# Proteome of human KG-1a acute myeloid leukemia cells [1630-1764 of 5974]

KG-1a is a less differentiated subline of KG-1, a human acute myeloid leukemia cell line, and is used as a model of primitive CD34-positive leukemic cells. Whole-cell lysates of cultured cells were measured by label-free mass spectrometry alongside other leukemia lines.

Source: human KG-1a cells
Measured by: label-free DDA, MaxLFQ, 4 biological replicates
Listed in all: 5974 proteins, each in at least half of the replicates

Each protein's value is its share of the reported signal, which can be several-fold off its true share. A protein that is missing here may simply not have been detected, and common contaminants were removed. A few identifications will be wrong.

{"gene name": "RAB3GAP1", "name": "Rab3 GTPase-activating protein catalytic subunit", "amount (ppm)": 95}
{"gene name": "TAOK3", "name": "Serine/threonine-protein kinase TAO3", "amount (ppm)": 95}
{"gene name": "RGS10", "name": "Regulator of G-protein signaling 10", "amount (ppm)": 95}
{"gene name": "CENPF", "name": "Centromere protein F", "amount (ppm)": 95}
{"gene name": "DDX10", "name": "Probable ATP-dependent RNA helicase DDX10", "amount (ppm)": 95}
{"gene name": "DRAP1", "name": "Dr1-associated corepressor", "amount (ppm)": 95}
{"gene name": "MAP1S", "name": "Microtubule-associated protein 1S", "amount (ppm)": 95}
{"gene name": "SF3B6", "name": "Splicing factor 3B subunit 6", "amount (ppm)": 94}
{"gene name": "TSNAX", "name": "Translin-associated protein X", "amount (ppm)": 94}
{"gene name": "MAGOHB/MAGOH", "name": "Protein mago nashi homolog 2", "amount (ppm)": 94}
{"gene name": "PPP1R12A", "name": "Protein phosphatase 1 regulatory subunit 12A", "amount (ppm)": 94}
{"gene name": "PSMD10", "name": "26S proteasome non-ATPase regulatory subunit 10", "amount (ppm)": 94}
{"gene name": "ARID1A", "name": "AT-rich interactive domain-containing protein 1A", "amount (ppm)": 94}
{"gene name": "OGFR", "name": "Opioid growth factor receptor", "amount (ppm)": 94}
{"gene name": "PAPOLA", "name": "Poly(A) polymerase alpha", "amount (ppm)": 94}
{"gene name": "CLIP1", "name": "CAP-Gly domain-containing linker protein 1", "amount (ppm)": 94}
{"gene name": "YBX3", "name": "Y-box-binding protein 3", "amount (ppm)": 93}
{"gene name": "SNRPF", "name": "Small nuclear ribonucleoprotein F", "amount (ppm)": 93}
{"gene name": "NAXE", "name": "NAD(P)H-hydrate epimerase", "amount (ppm)": 93}
{"gene name": "NHP2", "name": "H/ACA ribonucleoprotein complex subunit 2", "amount (ppm)": 93}
{"gene name": "WDR36", "name": "WD repeat-containing protein 36", "amount (ppm)": 93}
{"gene name": "KPNA4", "name": "Importin subunit alpha-3", "amount (ppm)": 93}
{"gene name": "UBA5", "name": "Ubiquitin-like modifier-activating enzyme 5", "amount (ppm)": 93}
{"gene name": "CYFIP1", "name": "Cytoplasmic FMR1-interacting protein 1", "amount (ppm)": 93}
{"gene name": "BCAS2", "name": "Pre-mRNA-splicing factor SPF27", "amount (ppm)": 93}
{"gene name": "MRPS22", "name": "Small ribosomal subunit protein mS22", "amount (ppm)": 93}
{"gene name": "DDX50", "name": "ATP-dependent RNA helicase DDX50", "amount (ppm)": 93}
{"gene name": "HNRNPH2", "name": "Heterogeneous nuclear ribonucleoprotein H2", "amount (ppm)": 93}
{"gene name": "SEC23IP", "name": "SEC23-interacting protein", "amount (ppm)": 93}
{"gene name": "NDUFB10", "name": "NADH dehydrogenase [ubiquinone] 1 beta subcomplex subunit 10", "amount (ppm)": 93}
{"gene name": "NEMF", "name": "Ribosome quality control complex subunit NEMF", "amount (ppm)": 93}
{"gene name": "DEF6", "name": "Differentially expressed in FDCP 6 homolog", "amount (ppm)": 93}
{"gene name": "SCFD1", "name": "Sec1 family domain-containing protein 1", "amount (ppm)": 93}
{"gene name": "DNAJA3", "name": "DnaJ homolog subfamily A member 3, mitochondrial", "amount (ppm)": 93}
{"gene name": "NOL6", "name": "Nucleolar protein 6", "amount (ppm)": 92}
{"gene name": "SLC25A1", "name": "Tricarboxylate transport protein, mitochondrial", "amount (ppm)": 92}
{"gene name": "UTP14A", "name": "U3 small nucleolar RNA-associated protein 14 homolog A", "amount (ppm)": 92}
{"gene name": "RPAP3", "name": "RNA polymerase II-associated protein 3", "amount (ppm)": 92}
{"gene name": "RTF1", "name": "RNA polymerase-associated protein RTF1 homolog", "amount (ppm)": 92}
{"gene name": "HYPK", "name": "Huntingtin-interacting protein K", "amount (ppm)": 92}
{"gene name": "MIA2", "name": "Melanoma inhibitory activity protein 2", "amount (ppm)": 92}
{"gene name": "MPST", "name": "3-mercaptopyruvate sulfurtransferase", "amount (ppm)": 92}
{"gene name": "TRIP12", "name": "E3 ubiquitin-protein ligase TRIP12", "amount (ppm)": 92}
{"gene name": "ATP6V1H", "name": "V-type proton ATPase subunit H", "amount (ppm)": 92}
{"gene name": "TMED2", "name": "Transmembrane emp24 domain-containing protein 2", "amount (ppm)": 92}
{"gene name": "ITPR1", "name": "Inositol 1,4,5-trisphosphate-gated calcium channel ITPR1", "amount (ppm)": 92}
{"gene name": "AGMAT", "name": "Guanidino acid hydrolase, mitochondrial", "amount (ppm)": 92}
{"gene name": "NAE1", "name": "NEDD8-activating enzyme E1 regulatory subunit", "amount (ppm)": 92}
{"gene name": "AHCTF1", "name": "Protein ELYS", "amount (ppm)": 92}
{"gene name": "TRMT1", "name": "tRNA (guanine(26)-N(2))-dimethyltransferase", "amount (ppm)": 91}
{"gene name": "NOC2L", "name": "Nucleolar complex protein 2 homolog", "amount (ppm)": 91}
{"gene name": "COX17", "name": "Cytochrome c oxidase copper chaperone", "amount (ppm)": 91}
{"gene name": "TRMT112", "name": "Multifunctional methyltransferase subunit TRM112-like protein", "amount (ppm)": 91}
{"gene name": "PRPS2", "name": "Ribose-phosphate pyrophosphokinase 2", "amount (ppm)": 91}
{"gene name": "SH3BP1", "name": "SH3 domain-binding protein 1", "amount (ppm)": 91}
{"gene name": "SNX2", "name": "Sorting nexin-2", "amount (ppm)": 91}
{"gene name": "DENND3", "name": "DENN domain-containing protein 3", "amount (ppm)": 91}
{"gene name": "DNAJC3", "name": "DnaJ homolog subfamily C member 3", "amount (ppm)": 90}
{"gene name": "IDH3B", "name": "Isocitrate dehydrogenase [NAD] subunit beta, mitochondrial", "amount (ppm)": 90}
{"gene name": "FCHSD2", "name": "F-BAR and double SH3 domains protein 2", "amount (ppm)": 90}
{"gene name": "CUL5", "name": "Cullin-5", "amount (ppm)": 90}
{"gene name": "PPP4R2", "name": "Serine/threonine-protein phosphatase 4 regulatory subunit 2", "amount (ppm)": 90}
{"gene name": "PPP1R8", "name": "Nuclear inhibitor of protein phosphatase 1", "amount (ppm)": 90}
{"gene name": "ITGA4", "name": "Integrin alpha-4", "amount (ppm)": 90}
{"gene name": "SPAG9", "name": "C-Jun-amino-terminal kinase-interacting protein 4", "amount (ppm)": 90}
{"gene name": "WDR74", "name": "WD repeat-containing protein 74", "amount (ppm)": 90}
{"gene name": "ITPA", "name": "Inosine triphosphate pyrophosphatase", "amount (ppm)": 90}
{"gene name": "HPGDS", "name": "Hematopoietic prostaglandin D synthase", "amount (ppm)": 90}
{"gene name": "RAB3GAP2", "name": "Rab3 GTPase-activating protein non-catalytic subunit", "amount (ppm)": 90}
{"gene name": "RBM15", "name": "RNA-binding protein 15", "amount (ppm)": 90}
{"gene name": "TXNDC17", "name": "Thioredoxin domain-containing protein 17", "amount (ppm)": 90}
{"gene name": "NDUFA5", "name": "NADH dehydrogenase [ubiquinone] 1 alpha subcomplex subunit 5", "amount (ppm)": 90}
{"gene name": "STXBP2", "name": "Syntaxin-binding protein 2", "amount (ppm)": 90}
{"gene name": "GCDH", "name": "Glutaryl-CoA dehydrogenase, mitochondrial", "amount (ppm)": 90}
{"gene name": "WDR18", "name": "WD repeat-containing protein 18", "amount (ppm)": 90}
{"gene name": "MOGS", "name": "Mannosyl-oligosaccharide glucosidase", "amount (ppm)": 89}
{"gene name": "MOB1A", "name": "MOB kinase activator 1A", "amount (ppm)": 89}
{"gene name": "DHX38", "name": "Pre-mRNA-splicing factor ATP-dependent RNA helicase PRP16", "amount (ppm)": 89}
{"gene name": "ITM2A", "name": "Integral membrane protein 2A", "amount (ppm)": 89}
{"gene name": "NUP43", "name": "Nucleoporin Nup43", "amount (ppm)": 89}
{"gene name": "IK", "name": "Protein Red", "amount (ppm)": 89}
{"gene name": "PTRHD1", "name": "Putative peptidyl-tRNA hydrolase PTRHD1", "amount (ppm)": 89}
{"gene name": "ATP1A3", "name": "Sodium/potassium-transporting ATPase subunit alpha-3", "amount (ppm)": 89}
{"gene name": "FANCI", "name": "Fanconi anemia group I protein", "amount (ppm)": 88}
{"gene name": "NUP160", "name": "Nuclear pore complex protein Nup160", "amount (ppm)": 88}
{"gene name": "TOMM34", "name": "Mitochondrial import receptor subunit TOM34", "amount (ppm)": 88}
{"gene name": "CLPX", "name": "ATP-dependent clpX-like chaperone, mitochondrial", "amount (ppm)": 88}
{"gene name": "UFL1", "name": "E3 UFM1-protein ligase 1", "amount (ppm)": 88}
{"gene name": "KIF2C", "name": "Kinesin-like protein KIF2C", "amount (ppm)": 88}
{"gene name": "SAR1A", "name": "Small COPII coat GTPase SAR1A", "amount (ppm)": 88}
{"gene name": "CDC40", "name": "Pre-mRNA-processing factor 17", "amount (ppm)": 88}
{"gene name": "NT5C2", "name": "Cytosolic purine 5'-nucleotidase", "amount (ppm)": 87}
{"gene name": "SMARCE1", "name": "SWI/SNF-related matrix-associated actin-dependent regulator of chromatin subfamily E member 1", "amount (ppm)": 87}
{"gene name": "RPA3", "name": "Replication protein A 14 kDa subunit", "amount (ppm)": 87}
{"gene name": "MYCBP", "name": "c-Myc-binding protein", "amount (ppm)": 87}
{"gene name": "XRCC1", "name": "DNA repair protein XRCC1", "amount (ppm)": 87}
{"gene name": "CYCS", "name": "Cytochrome c", "amount (ppm)": 87}
{"gene name": "AP1M1", "name": "AP-1 complex subunit mu-1", "amount (ppm)": 87}
{"gene name": "PPP2R2A", "name": "Serine/threonine-protein phosphatase 2A 55 kDa regulatory subunit B alpha isoform", "amount (ppm)": 87}
{"gene name": "RAD21", "name": "Double-strand-break repair protein rad21 homolog", "amount (ppm)": 87}
{"gene name": "HSD17B11", "name": "Estradiol 17-beta-dehydrogenase 11", "amount (ppm)": 87}
{"gene name": "CSNK2A2", "name": "Casein kinase II subunit alpha'", "amount (ppm)": 87}
{"gene name": "LACTB2", "name": "Endoribonuclease LACTB2", "amount (ppm)": 87}
{"gene name": "KRI1", "name": "Protein KRI1 homolog", "amount (ppm)": 86}
{"gene name": "CPNE3", "name": "Copine-3", "amount (ppm)": 86}
{"gene name": "GGCT", "name": "Gamma-glutamylcyclotransferase", "amount (ppm)": 86}
{"gene name": "UBQLN1", "name": "Ubiquilin-1", "amount (ppm)": 86}
{"gene name": "TFG", "name": "Protein TFG", "amount (ppm)": 86}
{"gene name": "PIP4K2A", "name": "Phosphatidylinositol 5-phosphate 4-kinase type-2 alpha", "amount (ppm)": 86}
{"gene name": "PTPN1", "name": "Tyrosine-protein phosphatase non-receptor type 1", "amount (ppm)": 86}
{"gene name": "PHPT1", "name": "14 kDa phosphohistidine phosphatase", "amount (ppm)": 86}
{"gene name": "PPP6C", "name": "Serine/threonine-protein phosphatase 6 catalytic subunit", "amount (ppm)": 86}
{"gene name": "LSM4", "name": "U6 snRNA-associated Sm-like protein LSm4", "amount (ppm)": 86}
{"gene name": "PLOD1", "name": "Procollagen-lysine,2-oxoglutarate 5-dioxygenase 1", "amount (ppm)": 86}
{"gene name": "DIDO1", "name": "Death-inducer obliterator 1", "amount (ppm)": 86}
{"gene name": "PPP1R7", "name": "Protein phosphatase 1 regulatory subunit 7", "amount (ppm)": 86}
{"gene name": "PPIL1", "name": "Peptidyl-prolyl cis-trans isomerase-like 1", "amount (ppm)": 86}
{"gene name": "UBA3", "name": "NEDD8-activating enzyme E1 catalytic subunit", "amount (ppm)": 85}
{"gene name": "CPSF3", "name": "Cleavage and polyadenylation specificity factor subunit 3", "amount (ppm)": 85}
{"gene name": "SRPK1", "name": "SRSF protein kinase 1", "amount (ppm)": 85}
{"gene name": "C19orf53", "name": "Leydig cell tumor 10 kDa protein homolog", "amount (ppm)": 85}
{"gene name": "FN1", "name": "Fibronectin", "amount (ppm)": 85}
{"gene name": "WAPL", "name": "Wings apart-like protein homolog", "amount (ppm)": 85}
{"gene name": "MYDGF", "name": "Myeloid-derived growth factor", "amount (ppm)": 85}
{"gene name": "LIMS1", "name": "LIM and senescent cell antigen-like-containing domain protein 1", "amount (ppm)": 85}
{"gene name": "PRKRA", "name": "Interferon-inducible double-stranded RNA-dependent protein kinase activator A", "amount (ppm)": 85}
{"gene name": "MAD2L1", "name": "Mitotic spindle assembly checkpoint protein MAD2A", "amount (ppm)": 85}
{"gene name": "OXR1", "name": "Oxidation resistance protein 1", "amount (ppm)": 85}
{"gene name": "EIF2B2", "name": "Translation initiation factor eIF2B subunit beta", "amount (ppm)": 85}
{"gene name": "POLR2H", "name": "DNA-directed RNA polymerases I, II, and III subunit RPABC3", "amount (ppm)": 85}
{"gene name": "PDHX", "name": "Pyruvate dehydrogenase protein X component, mitochondrial", "amount (ppm)": 85}
{"gene name": "PCK2", "name": "Phosphoenolpyruvate carboxykinase [GTP], mitochondrial", "amount (ppm)": 85}
{"gene name": "ARHGAP4", "name": "Rho GTPase-activating protein 4", "amount (ppm)": 85}
{"gene name": "ABCD3", "name": "ATP-binding cassette sub-family D member 3", "amount (ppm)": 85}
{"gene name": "PDAP1", "name": "28 kDa heat- and acid-stable phosphoprotein", "amount (ppm)": 85}